== Probable N-acetyl-gamma-glutamyl-phosphate reductase, chloroplastic (Os03g0617900), Oryza sativa [Q6AV34] ==

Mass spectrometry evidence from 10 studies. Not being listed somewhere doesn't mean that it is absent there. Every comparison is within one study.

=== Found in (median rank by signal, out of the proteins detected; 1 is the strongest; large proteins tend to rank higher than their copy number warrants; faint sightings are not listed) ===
• cultured cells | no. 320 of 1900 (1 study)
• seed | no. 650 of 6000 (1 study)
• leaf | no. 880 of 6200 (7 studies, 350 to 4200)
• shoot (Oryza sativa with Rhizoctonia solani) | no. 830 of 4300 (1 study)
• shoot | no. 930 of 4300 (1 study)
• seedling | no. 970 of 4200 (1 study)
• leaf (Oryza sativa with Magnaporthe oryzae) | no. 760 of 2300 (1 study)